**Plasmodium falciparum PF3D7_0721600 (40S ribosomal protein S5, putative) [Q8IBN5]**

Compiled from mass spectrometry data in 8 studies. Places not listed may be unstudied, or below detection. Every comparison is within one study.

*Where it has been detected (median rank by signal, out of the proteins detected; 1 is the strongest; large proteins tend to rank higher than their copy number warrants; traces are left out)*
gametocytes | #190 of 4300 (1 study)
asexual blood stage (Plasmodium falciparum with Homo sapiens) | #240 of 5900 (1 study)
cultured cells | #210 of 3500 (3 studies, 96 to 1300)
stage V gametocytes | #300 of 2300 (1 study)
cultured cells (Plasmodium falciparum with Homo sapiens) | #560 of 2500 (1 study)

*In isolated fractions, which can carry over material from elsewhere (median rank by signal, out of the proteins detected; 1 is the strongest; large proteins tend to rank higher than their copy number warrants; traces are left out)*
gametocytes, 25-35% sucrose fraction | #480 of 1600 (1 study)

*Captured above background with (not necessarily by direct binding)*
Md1-TurboID with biotin vs untagged wild type [streptavidin pull-downs from Plasmodium falciparum NF54 gametocytes]: 2.7x (n=3)